== Serpin H1 (serpinh1b) in Danio rerio [F1QQ04] ==

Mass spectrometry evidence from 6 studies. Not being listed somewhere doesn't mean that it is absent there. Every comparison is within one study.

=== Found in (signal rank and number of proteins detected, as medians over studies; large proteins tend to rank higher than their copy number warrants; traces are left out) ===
- larva — #230 of 1300 (1 study)
- embryo — #500 of 1000 (2 studies, 200 to 810)
- larval trunk — #1200 of 5700 (1 study)
- endothelial cells — #800 of 2000 (1 study)
- PAC2 cells — #1500 of 6400 (1 study)

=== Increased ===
- day 14 (stationary phase) vs day 8 (exponential phase), in zebrafish PAC2 embryonic cell line cultured cells: 2.3-fold (n=4)
- day 28 (late stationary phase) vs day 4 (early exponential phase), in zebrafish PAC2 embryonic cell line cultured cells: 1.8-fold (n=3)
- day 18 (early stationary phase) vs day 7 (mid-exponential phase), in zebrafish PAC2 embryonic cell line cultured cells: 2.1-fold (n=3)